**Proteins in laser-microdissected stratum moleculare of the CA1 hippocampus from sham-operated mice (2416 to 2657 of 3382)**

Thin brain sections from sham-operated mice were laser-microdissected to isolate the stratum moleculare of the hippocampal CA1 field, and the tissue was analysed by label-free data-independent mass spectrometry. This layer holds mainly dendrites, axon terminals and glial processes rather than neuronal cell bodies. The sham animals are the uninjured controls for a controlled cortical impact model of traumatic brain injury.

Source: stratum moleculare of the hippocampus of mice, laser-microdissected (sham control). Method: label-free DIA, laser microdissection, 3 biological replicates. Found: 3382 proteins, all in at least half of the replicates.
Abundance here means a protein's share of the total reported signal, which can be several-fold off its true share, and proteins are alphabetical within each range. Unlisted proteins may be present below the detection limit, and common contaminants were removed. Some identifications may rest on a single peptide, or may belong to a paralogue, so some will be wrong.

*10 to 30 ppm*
{"Gene": "Aacs", "Protein": "Acetoacetyl-CoA synthetase"}
{"Gene": "Acaa1a", "Protein": "3-ketoacyl-CoA thiolase A, peroxisomal"}
{"Gene": "Acsl1", "Protein": "Long-chain-fatty-acid--CoA ligase 1"}
{"Gene": "Aip", "Protein": "AH receptor-interacting protein"}
{"Gene": "Alg2", "Protein": "Alpha-1,3/1,6-mannosyltransferase ALG2"}
{"Gene": "Ap3m1", "Protein": "AP-3 complex subunit mu-1"}
{"Gene": "Arfgap2", "Protein": "ADP-ribosylation factor GTPase-activating protein 2"}
{"Gene": "Arhgap26", "Protein": "Rho GTPase-activating protein 26"}
{"Gene": "Arhgef17", "Protein": "Rho guanine nucleotide exchange factor 17"}
{"Gene": "Arih1", "Protein": "E3 ubiquitin-protein ligase ARIH1"}
{"Gene": "Arl6ip1", "Protein": "ADP-ribosylation factor-like protein 6-interacting protein 1"}
{"Gene": "Arpc1b", "Protein": "Actin-related protein 2/3 complex subunit 1B"}
{"Gene": "Arrb1", "Protein": "Beta-arrestin-1"}
{"Gene": "Asah1", "Protein": "Acid ceramidase"}
{"Gene": "Asns", "Protein": "Asparagine synthetase [glutamine-hydrolyzing]"}
{"Gene": "Aspa", "Protein": "Aspartoacylase"}
{"Gene": "Atrn", "Protein": "Attractin"}
{"Gene": "Avl9", "Protein": "Late secretory pathway protein AVL9 homolog"}
{"Gene": "Babam1", "Protein": "BRISC and BRCA1-A complex member 1"}
{"Gene": "Babam2", "Protein": "BRISC and BRCA1-A complex member 2"}
{"Gene": "Bcam", "Protein": "Basal cell adhesion molecule"}
{"Gene": "Bcl11a", "Protein": "BCL11 transcription factor A"}
{"Gene": "Brox", "Protein": "BRO1 domain-containing protein BROX"}
{"Gene": "Bzw2", "Protein": "eIF5-mimic protein 1"}
{"Gene": "C9orf72", "Protein": "Guanine nucleotide exchange factor C9orf72 homolog"}
{"Gene": "Cadps2", "Protein": "Calcium-dependent secretion activator 2"}
{"Gene": "Calu", "Protein": "Calumenin"}
{"Gene": "Carm1", "Protein": "Histone-arginine methyltransferase CARM1"}
{"Gene": "Cav1", "Protein": "Caveolin-1"}
{"Gene": "Cbx3", "Protein": "Chromobox protein homolog 3"}
{"Gene": "Cc2d1a", "Protein": "Coiled-coil and C2 domain-containing protein 1A"}
{"Gene": "Ccdc93", "Protein": "Coiled-coil domain-containing protein 93"}
{"Gene": "Cd47", "Protein": "Leukocyte surface antigen CD47"}
{"Gene": "Cdh13", "Protein": "Cadherin-13"}
{"Gene": "Cdk16", "Protein": "Cyclin-dependent kinase 16"}
{"Gene": "Celsr2", "Protein": "Cadherin EGF LAG seven-pass G-type receptor 2"}
{"Gene": "Cert1", "Protein": "Ceramide transfer protein"}
{"Gene": "Cetn1/Cetn2", "Protein": "Centrin-1"}
{"Gene": "Clcn3", "Protein": "H(+)/Cl(-) exchange transporter 3"}
{"Gene": "Cldnd1", "Protein": "Claudin domain-containing protein 1"}
{"Gene": "Clmn", "Protein": "Calmin"}
{"Gene": "Cnbp", "Protein": "CCHC-type zinc finger nucleic acid binding protein"}
{"Gene": "Cnnm3", "Protein": "Metal transporter CNNM3"}
{"Gene": "Cnr1", "Protein": "Cannabinoid receptor 1"}
{"Gene": "Commd3", "Protein": "COMM domain-containing protein 3"}
{"Gene": "Comtd1", "Protein": "Catechol O-methyltransferase domain-containing protein 1"}
{"Gene": "Coq8a", "Protein": "Atypical kinase COQ8A, mitochondrial"}
{"Gene": "Cpne2", "Protein": "Copine-2"}
{"Gene": "Cpox", "Protein": "Oxygen-dependent coproporphyrinogen-III oxidase, mitochondrial"}
{"Gene": "Cpq", "Protein": "Carboxypeptidase Q"}
{"Gene": "Creld1", "Protein": "Protein disulfide isomerase Creld1"}
{"Gene": "Ctnna1", "Protein": "Catenin alpha-1"}
{"Gene": "Cuedc2", "Protein": "CUE domain-containing protein 2"}
{"Gene": "Cygb", "Protein": "Cytoglobin"}
{"Gene": "Ddx42", "Protein": "ATP-dependent RNA helicase DDX42"}
{"Gene": "Dgkh", "Protein": "Diacylglycerol kinase eta"}
{"Gene": "Dguok", "Protein": "Deoxyguanosine kinase, mitochondrial"}
{"Gene": "Dkk3", "Protein": "Dickkopf-related protein 3"}
{"Gene": "Dmd", "Protein": "Dystrophin"}
{"Gene": "Dpy30", "Protein": "Protein dpy-30 homolog"}
{"Gene": "Drap1", "Protein": "Dr1-associated corepressor"}
{"Gene": "Eci1", "Protein": "Enoyl-CoA delta isomerase 1, mitochondrial"}
{"Gene": "Ecsit", "Protein": "Evolutionarily conserved signaling intermediate in Toll pathway, mitochondrial"}
{"Gene": "Edc4", "Protein": "Enhancer of mRNA-decapping protein 4"}
{"Gene": "Eif1ax", "Protein": "Eukaryotic translation initiation factor 1A, X-chromosomal"}
{"Gene": "Eif2b4", "Protein": "Translation initiation factor eIF2B subunit delta"}
{"Gene": "Eif3d", "Protein": "Eukaryotic translation initiation factor 3 subunit D"}
{"Gene": "Eif5b", "Protein": "Eukaryotic translation initiation factor 5B"}
{"Gene": "Elp1", "Protein": "Elongator complex protein 1"}
{"Gene": "Emc2", "Protein": "ER membrane protein complex subunit 2"}
{"Gene": "Eml2", "Protein": "Echinoderm microtubule-associated protein-like 2"}
{"Gene": "Eml4", "Protein": "Echinoderm microtubule-associated protein-like 4"}
{"Gene": "Ero1a", "Protein": "ERO1-like protein alpha"}
{"Gene": "FAM120A", "Protein": "Constitutive coactivator of PPAR-gamma-like protein 1"}
{"Gene": "Fam210b", "Protein": "Protein FAM210B, mitochondrial"}
{"Gene": "Fkbp5", "Protein": "Peptidyl-prolyl cis-trans isomerase FKBP5"}
{"Gene": "Frmpd4", "Protein": "FERM and PDZ domain-containing protein 4"}
{"Gene": "Fxr1", "Protein": "RNA-binding protein FXR1"}
{"Gene": "Fyn", "Protein": "Tyrosine-protein kinase Fyn"}
{"Gene": "G3bp2", "Protein": "Ras GTPase-activating protein-binding protein 2"}
{"Gene": "Gatc", "Protein": "Glutamyl-tRNA(Gln) amidotransferase subunit C, mitochondrial"}
{"Gene": "Gdpd1", "Protein": "Lysophospholipase D GDPD1"}
{"Gene": "Gfpt1", "Protein": "Glutamine--fructose-6-phosphate aminotransferase [isomerizing] 1"}
{"Gene": "Ggact", "Protein": "Gamma-glutamylaminecyclotransferase"}
{"Gene": "Gmppa", "Protein": "Mannose-1-phosphate guanylyltransferase regulatory subunit alpha"}
{"Gene": "Gpcpd1", "Protein": "Glycerophosphocholine phosphodiesterase GPCPD1"}
{"Gene": "Gripap1", "Protein": "GRIP1-associated protein 1"}
{"Gene": "Gskip", "Protein": "GSK3B-interacting protein"}
{"Gene": "Gstk1", "Protein": "Glutathione S-transferase kappa 1"}
{"Gene": "Gtpbp1", "Protein": "GTP-binding protein 1"}
{"Gene": "H1-1", "Protein": "Histone H1.1"}
{"Gene": "H2bc26/H2bu2", "Protein": "Histone H2B type 3-B"}
{"Gene": "Hacd2", "Protein": "Very-long-chain (3R)-3-hydroxyacyl-CoA dehydratase 2"}
{"Gene": "Hars2", "Protein": "Histidine--tRNA ligase, mitochondrial"}
{"Gene": "Hbb-b1", "Protein": "Hemoglobin subunit beta-1"}
{"Gene": "Hdhd3", "Protein": "Haloacid dehalogenase-like hydrolase domain-containing protein 3"}
{"Gene": "Hectd1", "Protein": "E3 ubiquitin-protein ligase HECTD1"}
{"Gene": "Hmox2", "Protein": "Heme oxygenase 2"}
{"Gene": "Hnrnpd", "Protein": "Heterogeneous nuclear ribonucleoprotein D0"}
{"Gene": "Hnrnpul2", "Protein": "Heterogeneous nuclear ribonucleoprotein U-like protein 2"}
{"Gene": "Hsdl2", "Protein": "Hydroxysteroid dehydrogenase-like protein 2"}
{"Gene": "Inpp5f", "Protein": "Phosphatidylinositide phosphatase SAC2"}
{"Gene": "Ipo5", "Protein": "Importin-5"}
{"Gene": "Ipo9", "Protein": "Importin-9"}
{"Gene": "Isca1", "Protein": "Iron-sulfur cluster assembly 1 homolog, mitochondrial"}
{"Gene": "Itgb8", "Protein": "Integrin beta-8"}
{"Gene": "Itm2b", "Protein": "Integral membrane protein 2B"}
{"Gene": "Jph4", "Protein": "Junctophilin-4"}
{"Gene": "Khdrbs1", "Protein": "KH domain-containing, RNA-binding, signal transduction-associated protein 1"}
{"Gene": "Lactb2", "Protein": "Endoribonuclease LACTB2"}
{"Gene": "Lama5", "Protein": "Laminin subunit alpha-5"}
{"Gene": "Lamp5", "Protein": "Lysosome-associated membrane glycoprotein 5"}
{"Gene": "Lamtor3", "Protein": "Ragulator complex protein LAMTOR3"}
{"Gene": "Limd2", "Protein": "LIM domain-containing protein 2"}
{"Gene": "Llgl1", "Protein": "Lethal(2) giant larvae protein homolog 1"}
{"Gene": "Lman1", "Protein": "Protein ERGIC-53"}
{"Gene": "Lrfn1", "Protein": "Leucine-rich repeat and fibronectin type III domain-containing protein 1"}
{"Gene": "Lrpap1", "Protein": "Alpha-2-macroglobulin receptor-associated protein"}
{"Gene": "Lrrc40", "Protein": "Leucine-rich repeat-containing protein 40"}
{"Gene": "Lsm8", "Protein": "U6 snRNA-associated Sm-like protein LSm8"}
{"Gene": "Lyrm7", "Protein": "Complex III assembly factor LYRM7"}
{"Gene": "Macrod1", "Protein": "ADP-ribose glycohydrolase MACROD1"}
{"Gene": "Maged1", "Protein": "Melanoma-associated antigen D1"}
{"Gene": "Mapk10", "Protein": "Mitogen-activated protein kinase 10"}
{"Gene": "Mcat", "Protein": "Malonyl-CoA-acyl carrier protein transacylase, mitochondrial"}
{"Gene": "Mccc2", "Protein": "Methylcrotonoyl-CoA carboxylase beta chain, mitochondrial"}
{"Gene": "Mpdz", "Protein": "Multiple PDZ domain protein"}
{"Gene": "Mpi", "Protein": "Mannose-6-phosphate isomerase"}
{"Gene": "Mrpl17", "Protein": "Large ribosomal subunit protein bL17m"}
{"Gene": "Mrpl53", "Protein": "Large ribosomal subunit protein mL53"}
{"Gene": "Mrps18b", "Protein": "Small ribosomal subunit protein mS40"}
{"Gene": "Mt1", "Protein": "Metallothionein-1"}
{"Gene": "Mtap", "Protein": "S-methyl-5'-thioadenosine phosphorylase"}
{"Gene": "Myl9", "Protein": "Myosin regulatory light polypeptide 9"}
{"Gene": "Myo1d", "Protein": "Unconventional myosin-Id"}
{"Gene": "Naa35", "Protein": "N-alpha-acetyltransferase 35, NatC auxiliary subunit"}
{"Gene": "Naprt", "Protein": "Nicotinate phosphoribosyltransferase"}
{"Gene": "Ndufaf3", "Protein": "NADH dehydrogenase [ubiquinone] 1 alpha subcomplex assembly factor 3"}
{"Gene": "Nit2", "Protein": "Omega-amidase NIT2"}
{"Gene": "Nmt2", "Protein": "Glycylpeptide N-tetradecanoyltransferase 2"}
{"Gene": "Nono", "Protein": "Non-POU domain-containing octamer-binding protein"}
{"Gene": "Nrbp1", "Protein": "Nuclear receptor-binding protein"}
{"Gene": "Nt5c2", "Protein": "Cytosolic purine 5'-nucleotidase"}
{"Gene": "Ogfr", "Protein": "Opioid growth factor receptor"}
{"Gene": "Ogfrl1", "Protein": "Opioid growth factor receptor-like protein 1"}
{"Gene": "Osbp", "Protein": "Oxysterol-binding protein 1"}
{"Gene": "Osbpl6", "Protein": "Oxysterol-binding protein-related protein 6"}
{"Gene": "Osbpl8", "Protein": "Oxysterol-binding protein-related protein 8"}
{"Gene": "Paox", "Protein": "Peroxisomal N(1)-acetyl-spermine/spermidine oxidase"}
{"Gene": "Pccb", "Protein": "Propionyl-CoA carboxylase beta chain, mitochondrial"}
{"Gene": "Pdia4", "Protein": "Protein disulfide-isomerase A4"}
{"Gene": "Pdpk1", "Protein": "3-phosphoinositide-dependent protein kinase 1"}
{"Gene": "Pex5", "Protein": "Peroxisomal targeting signal 1 receptor"}
{"Gene": "Pi4k2a", "Protein": "Phosphatidylinositol 4-kinase type 2-alpha"}
{"Gene": "Pik3r4", "Protein": "Phosphoinositide 3-kinase regulatory subunit 4"}
{"Gene": "Pla2g15", "Protein": "Lysosomal phospholipase A and acyltransferase"}
{"Gene": "Plxnb2", "Protein": "Plexin-B2"}
{"Gene": "Ppp4r4", "Protein": "Serine/threonine-protein phosphatase 4 regulatory subunit 4"}
{"Gene": "Preb", "Protein": "Guanine nucleotide-exchange factor SEC12"}
{"Gene": "Prmt1", "Protein": "Protein arginine N-methyltransferase 1"}
{"Gene": "Prpf19", "Protein": "Pre-mRNA-processing factor 19"}
{"Gene": "Pspc1", "Protein": "Paraspeckle component 1"}
{"Gene": "Pten", "Protein": "Phosphatidylinositol 3,4,5-trisphosphate 3-phosphatase and dual-specificity protein phosphatase PTEN"}
{"Gene": "Pym1", "Protein": "Partner of Y14 and mago"}
{"Gene": "Rab33b", "Protein": "Ras-related protein Rab-33B"}
{"Gene": "Rabep1", "Protein": "Rab GTPase-binding effector protein 1"}
{"Gene": "Rangap1", "Protein": "Ran GTPase-activating protein 1"}
{"Gene": "Rasa3", "Protein": "Ras GTPase-activating protein 3"}
{"Gene": "Rasgrf2", "Protein": "Ras-specific guanine nucleotide-releasing factor 2"}
{"Gene": "Rbbp4", "Protein": "Histone-binding protein RBBP4"}
{"Gene": "Rbm14", "Protein": "RNA-binding protein 14"}
{"Gene": "Rheb", "Protein": "GTP-binding protein Rheb"}
{"Gene": "Rilpl1", "Protein": "RILP-like protein 1"}
{"Gene": "Rnf14", "Protein": "E3 ubiquitin-protein ligase RNF14"}
{"Gene": "Rnf214", "Protein": "RING finger protein 214"}
{"Gene": "Rpl12", "Protein": "Large ribosomal subunit protein uL11"}
{"Gene": "Rpl13a", "Protein": "Large ribosomal subunit protein uL13"}
{"Gene": "Rpl18a", "Protein": "Large ribosomal subunit protein eL20"}
{"Gene": "Rpl37a", "Protein": "Large ribosomal subunit protein eL43"}
{"Gene": "Rpn1", "Protein": "Dolichyl-diphosphooligosaccharide--protein glycosyltransferase subunit 1"}
{"Gene": "Rraga", "Protein": "Ras-related GTP-binding protein A"}
{"Gene": "RTRAF", "Protein": "RNA transcription, translation and transport factor protein"}
{"Gene": "Rwdd1", "Protein": "RWD domain-containing protein 1"}
{"Gene": "Scamp3", "Protein": "Secretory carrier-associated membrane protein 3"}
{"Gene": "Scarb2", "Protein": "Lysosome membrane protein 2"}
{"Gene": "Sdcbp", "Protein": "Syntenin-1"}
{"Gene": "Sec11a", "Protein": "Signal peptidase complex catalytic subunit SEC11A"}
{"Gene": "Sec23b", "Protein": "Protein transport protein Sec23B"}
{"Gene": "Selenow", "Protein": "Selenoprotein W"}
{"Gene": "Sgsm1", "Protein": "Small G protein signaling modulator 1"}
{"Gene": "Slc30a1", "Protein": "Proton-coupled zinc antiporter SLC30A1"}
{"Gene": "Snrpa", "Protein": "U1 small nuclear ribonucleoprotein A"}
{"Gene": "Snrpd3", "Protein": "Small nuclear ribonucleoprotein Sm D3"}
{"Gene": "Snu13", "Protein": "NHP2-like protein 1"}
{"Gene": "Snx30", "Protein": "Sorting nexin-30"}
{"Gene": "Snx5", "Protein": "Sorting nexin-5"}
{"Gene": "Sparcl1", "Protein": "SPARC-like protein 1"}
{"Gene": "Spcs2", "Protein": "Signal peptidase complex subunit 2"}
{"Gene": "Srp68", "Protein": "Signal recognition particle subunit SRP68"}
{"Gene": "Stam", "Protein": "Signal transducing adapter molecule 1"}
{"Gene": "Stim1", "Protein": "Stromal interaction molecule 1"}
{"Gene": "Suclg2", "Protein": "Succinate--CoA ligase [GDP-forming] subunit beta, mitochondrial"}
{"Gene": "Svop", "Protein": "Synaptic vesicle 2-related protein"}
{"Gene": "Syt2", "Protein": "Synaptotagmin-2"}
{"Gene": "Taco1", "Protein": "Translational activator of cytochrome c oxidase 1"}
{"Gene": "Taok2", "Protein": "Serine/threonine-protein kinase TAO2"}
{"Gene": "Tbk1", "Protein": "Serine/threonine-protein kinase TBK1"}
{"Gene": "Tbrg4", "Protein": "FAST kinase domain-containing protein 4"}
{"Gene": "Tcea1", "Protein": "Transcription elongation factor A protein 1"}
{"Gene": "Tdrkh", "Protein": "Tudor and KH domain-containing protein"}
{"Gene": "Tenm4", "Protein": "Teneurin-4"}
{"Gene": "Tgm2", "Protein": "Protein-glutamine gamma-glutamyltransferase 2"}
{"Gene": "Thsd7a", "Protein": "Thrombospondin type-1 domain-containing protein 7A"}
{"Gene": "Timm44", "Protein": "Mitochondrial import inner membrane translocase subunit TIM44"}
{"Gene": "Tk2", "Protein": "Thymidine kinase 2, mitochondrial"}
{"Gene": "Tmem132d", "Protein": "Transmembrane protein 132D"}
{"Gene": "Tmem33", "Protein": "Transmembrane protein 33"}
{"Gene": "Tmpo", "Protein": "Lamina-associated polypeptide 2, isoforms beta/delta/epsilon/gamma"}
{"Gene": "Tnfrsf21", "Protein": "Tumor necrosis factor receptor superfamily member 21"}
{"Gene": "Tpd52l2", "Protein": "Tumor protein D54"}
{"Gene": "Tph2", "Protein": "Tryptophan 5-hydroxylase 2"}
{"Gene": "Trappc12", "Protein": "Trafficking protein particle complex subunit 12"}
{"Gene": "Tsc2", "Protein": "Tuberin"}
{"Gene": "Tsc22d1", "Protein": "TSC22 domain family protein 1"}
{"Gene": "Tspan2", "Protein": "Tetraspanin-2"}
{"Gene": "Ttl", "Protein": "Tubulin--tyrosine ligase"}
{"Gene": "Tuba8", "Protein": "Tubulin alpha-8 chain"}
{"Gene": "Txndc9", "Protein": "Thioredoxin domain-containing protein 9"}
{"Gene": "U2af1", "Protein": "Splicing factor U2AF 35 kDa subunit"}
{"Gene": "Uba2", "Protein": "SUMO-activating enzyme subunit 2"}
{"Gene": "Ube3c", "Protein": "Ubiquitin-protein ligase E3C"}
{"Gene": "Uckl1", "Protein": "Uridine-cytidine kinase-like 1"}
{"Gene": "Ufl1", "Protein": "E3 UFM1-protein ligase 1"}
{"Gene": "Uros", "Protein": "Uroporphyrinogen-III synthase"}
{"Gene": "Usp11", "Protein": "Ubiquitin carboxyl-terminal hydrolase 11"}
{"Gene": "Vipas39", "Protein": "Spermatogenesis-defective protein 39 homolog"}
{"Gene": "Vps18", "Protein": "Vacuolar protein sorting-associated protein 18 homolog"}
{"Gene": "Vps33b", "Protein": "Vacuolar protein sorting-associated protein 33B"}
{"Gene": "Wdr26", "Protein": "WD repeat-containing protein 26"}
{"Gene": "Wnk2", "Protein": "Serine/threonine-protein kinase WNK2"}
{"Gene": "Ythdc2", "Protein": "3'-5' RNA helicase YTHDC2"}
{"Gene": "Znf428", "Protein": "Zinc finger protein 428"}